Saccharomyces cerevisiae NUT1, Mediator of RNA polymerase II transcription subunit 5

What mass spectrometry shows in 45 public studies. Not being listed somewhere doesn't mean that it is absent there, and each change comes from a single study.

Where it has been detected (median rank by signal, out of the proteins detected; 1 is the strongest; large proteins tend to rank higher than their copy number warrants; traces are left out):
* cultured cells; no. 1800 of 3800 (38 studies, middle half 1600 to 2400)

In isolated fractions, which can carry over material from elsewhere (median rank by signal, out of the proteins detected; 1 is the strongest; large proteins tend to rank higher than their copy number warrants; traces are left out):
* cultured cells, chromatin; no. 660 of 4600 (1 study)

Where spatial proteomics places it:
* nucleus; yeast cells

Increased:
* soluble fraction of Saccharomyces cerevisiae cultures | 37 °C for 30 min then recovery at 25 °C vs 25 °C | 3.6x (n=3)
* soluble fraction of Saccharomyces cerevisiae cultures | 42 °C for 30 min then recovery at 25 °C vs 25 °C | 4.6x (n=3)

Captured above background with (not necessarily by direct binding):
* anti-GFP pull-downs from Saccharomyces cerevisiae cells | GFP-Psf2 pull-down vs untagged control, S phase | 2.7x (n=3)
* TAP pull-downs from Saccharomyces cerevisiae BY4741 cells grown in YPD | Prp43-TAP pull-down vs untagged control pull-down | quantified only in Prp43-TAP (n=4)

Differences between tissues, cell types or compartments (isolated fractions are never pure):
* Saccharomyces cerevisiae cells expressing Elo3 bait grown in SCD complete medium | Elo3-isolated ER membranes vs whole cell lysate | 2.7x higher (n=3)
* Saccharomyces cerevisiae cells expressing Rtn1 bait grown in SCD complete medium | Rtn1-isolated ER membranes vs whole cell lysate | 2.6x higher (n=3)

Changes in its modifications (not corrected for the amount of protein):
* S1014 phosphorylation (P53114): Saccharomyces cerevisiae BY4741 cells | starvation vs exponential growth | 2.4x higher (n=2)
* S257 phosphorylation (P53114): Saccharomyces cerevisiae cells grown in synthetic dextrose complete medium | rapamycin for 1 h vs untreated, in npr1 deletion cells | 1.8x lower (n=3)
* S257 phosphorylation (P53114): Saccharomyces cerevisiae wild-type cells grown in synthetic dextrose complete medium | nitrogen starvation vs exponential growth, wild type | 2.2x lower (n=6)
* S257 phosphorylation (P53114): Saccharomyces cerevisiae BY4741 cells | starvation vs exponential growth | 2.2x lower (n=2)
* S262 phosphorylation (P53114): Saccharomyces cerevisiae wild-type cells grown in synthetic dextrose complete medium | nitrogen starvation vs exponential growth, wild type | 1.9x higher (n=6)
* S268 phosphorylation (P53114): Saccharomyces cerevisiae cells grown in synthetic dextrose complete medium | rapamycin for 1 h vs untreated, in npr1 deletion cells | 1.8x lower (n=3)
* S268 phosphorylation (P53114): Saccharomyces cerevisiae wild-type cells grown in synthetic dextrose complete medium | nitrogen starvation vs exponential growth, wild type | 1.7x higher (n=6)